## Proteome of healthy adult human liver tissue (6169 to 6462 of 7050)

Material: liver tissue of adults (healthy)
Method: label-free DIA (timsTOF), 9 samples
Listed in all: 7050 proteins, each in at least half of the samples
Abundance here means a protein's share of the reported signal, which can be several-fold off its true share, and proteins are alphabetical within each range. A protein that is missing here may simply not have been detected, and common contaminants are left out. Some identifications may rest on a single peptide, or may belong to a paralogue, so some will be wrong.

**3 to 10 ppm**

AATF
ABCB5
ABHD3
ABHD4
ACTR3B
ADAMTS17
ADGRL4
AFG2B
AHR
AKT1
AKTIP
ALG13
AMPD3
ANAPC16
ANKRD28
ANKRD44
ARHGAP42
ARHGAP9
ARHGEF37
ARHGEF5
ARRDC1
ATCAY
ATF2
ATG2A
ATP2B2
BCAR3
BCAT1
BIN2
BMS1
BRD9
C13orf46
C4orf33
C8orf33
CA13
CADM3
CALCOCO1
CAMK2B
CASP9
CCDC32
CD209
CD84
CDC123
CEBPZ
CEP250
CFDP1
CHCHD5
CHKB
CISD3
CNRIP1
COG8
COL11A1
COL2A1
COX18
CRISP3
CSPG4
CUSTOS
CYP7A1
DAPK2
DBH
DDX28
DDX3Y
DDX41
DENND4A
DICER1
DMXL1
DNAJB14
DNMBP
DUS1L
DUS2
DYNLT1
DYNLT3
EBAG9
EGFLAM
ELF1
ELOVL1
ENAH
ENTPD8
ENTR1
EPB41L4B
ERBB2
ERCC3
ERGIC2
EVA1B
EVI2B
EVI5L
EXOSC10
F10
F11
FAM169A
FANCB
FBLN2
FHL2
FMNL1
FMNL2
FNTB
FOXO1
FPGT
FRYL
FURIN
FXR2
FYB1
GJB2
GORAB
GRK5
GTF2E1
GTF2E2
GTF2H1
GTPBP10
HACD4
HEATR5A
HK2
HLCS
HMG20A
IBTK
IGFBP3
IGHV1-24
IGKV1D-8
IGLV1-44
IL4I1
INTS1
INTS2
INTS7
IRAK4
IRF2
ISG20
JAML
JCAD
KANK1
KCMF1
KIFC3
KLF12
LAGE3
LAMA3
LARP1B
LARP7
LBH
LIG4
LILRB2
LMTK2
LRWD1
LTBP2
LZTR1
MAP3K2
MAP4K1
MARF1
MBD3
MCL1
MED11
MED14
MEST
METTL14
MFSD10
MIB1
MINDY3
MORF4L2
MOXD1
MPPE1
MPZL2
MRPL32
MRPL42
MRPS33
MRTFB
MSH3
MSH6
MTO1
MTRF1L
MZT2B/MZT2A
N4BP2L1
N4BP2L2
NAA35
NANP
NCOA6
NCS1
NEO1
NFKB2
NFX1
NIFK
NOC4L
NOL9
NQO1
NUP85
NVL
OSBPL1A
PAAF1
PAF1
PAPOLA
PBX1
PDCL
PDE8A
PELO
PEMT
PHF8
PHIP
PIGG
PITPNC1
PKIG
PLCB3
PLCG1
PPIL2
PPP1R14B
PPWD1
PRADC1
PREPL
PRKD2
PRRC2B
PSD4
PTDSS2
PTK7
PTPN3
PTPN9
PTPRE
PTS
PUS7
PYURF
RAB11FIP1
RAB24
RAB3D
RALBP1
RAP1GAP2
RAPGEF1
RASSF5
RBBP5
RBM33
RFX5
RGS14
RIOK3
RND3
RNF214
RPS6KA5
RPS6KB2
RREB1
RRP7A
RSRC2
RWDD2B
SDF2
SGTB
SHOC2
SHPRH
SIDT2
SIGIRR
SLC2A10
SLC35B2
SLC4A7
SMUG1
SMYD5
SOAT1
SOS1
SPIN3/SPIN2A/SPIN2B/…
SPRYD7
SS18L1
SYNE1
SYNJ1
TAF10
TAF6
TAF7L
TAF8
TAMM41
TBC1D1
TBC1D10C
TCAIM
TEX10
THOC5
TIGAR
TMEM143
TNIP1
TOR2A
TPPP2
TPRG1L
TRAM2
TRMT6
TSEN15
TTC33
TTC7B
TXNDC11
TYK2
UBAP2
UBL3
USP11
USP19
USP35
VIRMA
VRK1
VRK2
VRK3
VSIR
WAPL
WASHC2C
WASHC3
WDFY4
WIPI1
WLS
WWP1
YIPF4
ZC3H18